== Mus musculus Tsr3, 18S rRNA aminocarboxypropyltransferase ==

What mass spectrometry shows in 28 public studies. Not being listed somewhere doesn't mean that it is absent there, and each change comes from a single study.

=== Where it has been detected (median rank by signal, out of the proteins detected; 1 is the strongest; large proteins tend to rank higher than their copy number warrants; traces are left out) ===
* activated CD4+ T cells [#2900 of 4800 (1 study)]
* posterior presomitic mesoderm [#3900 of 7800 (1 study)]
* somites [#4000 of 7800 (1 study)]
* head [#3700 of 5800 (1 study)]
* embryo [#3700 of 5700 (1 study)]
* Th2 cells [#4300 of 7200 (1 study)]
* NIH-3T3 cells [#4200 of 6800 (1 study)]
* MIN6 cells [#4700 of 8300 (1 study)]
* embryonic stem cells [#4400 of 7200 (5 studies, 2700 to 4900)]
* Hepa 1-6 cells [#4700 of 7800 (1 study)]
* cytotoxic T cells [#4500 of 6600 (1 study)]
* activated B cells [#5000 of 7800 (2 studies, 4300 to 5800)]
* embryonic fibroblasts [#5100 of 7800 (2 studies, 4600 to 5700)]
* liver [#5500 of 8600 (3 studies, 3200 to 6000)]

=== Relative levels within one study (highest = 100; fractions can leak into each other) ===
* fractions of neural stem cells: cytosol 100, whole 63, nucleus 25

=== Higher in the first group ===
* LPS + IL-4 stimulation vs naive [primary B cells from mouse lymph nodes, activated in culture]: 8.6-fold (n=3)
* activated vs naive [primary B cells from mouse lymph nodes]: quantified only in Activated control (n=3)
* LPS and IL-4 (24 h) vs naive [CD19+ B cells sorted from lymph nodes of adult C57BL/6 mice]: 6.5-fold (n=3)
* Compound 27 Elovl1 inhibitor (5 days) vs vehicle [cytoplasmic fraction of bone marrow cells from INR leukemic mice co-cultured with bone marrow endothelial cells]: 1.5-fold (n=3)
* CD3/CD28 stimulation for 48 h vs not stimulated, Foxk1 knockout [CD8+ T cells from wild-type mice]: 1.9-fold (n=4)

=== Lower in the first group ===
* MYCi361 vs untreated, both activated [primary B cells from mouse lymph nodes]: 2-fold (n=3)
* CYLD-deficient vs wild-type, day 3 of reprogramming [mouse embryonic fibroblasts and early iPSC colonies during reprogramming with Yamanaka factors]: 2.4-fold (n=3)
* CYLD-deficient vs wild-type, day 4 of reprogramming [mouse embryonic fibroblasts and early iPSC colonies during reprogramming with Yamanaka factors]: 3.2-fold (n=3)
* 32 °C vs 37 °C, both in 350 mOsm/l medium [quiescent primary lung fibroblasts from mice, grown to confluence in culture]: 1.3-fold (n=2)
* zygotene vs leptotene spermatocytes [sorted male germ cells from mouse testis]: quantified only in Leptotene (n=3)
* hypoxia vs normoxia, wild type [murine T cells]: 1.9-fold (n=4)

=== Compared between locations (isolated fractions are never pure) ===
* nucleus vs cytosol [mouse neural stem cells]: 4-fold lower (n=4)

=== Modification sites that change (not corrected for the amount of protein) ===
* S21 phosphorylation (Q5HZH2): Ybx1 shRNA knockdown vs non-targeting shRNA [mouse Ba/F3 pro-B cells expressing JAK2 V617F]: 1.7-fold higher (n=4)
* S24 phosphorylation (Q5HZH2): quizartinib (24 h) vs untreated [mouse Ba/F3 cells expressing FLT3-ITD with the insertion in the juxtamembrane domain]: 2.7-fold lower (n=4)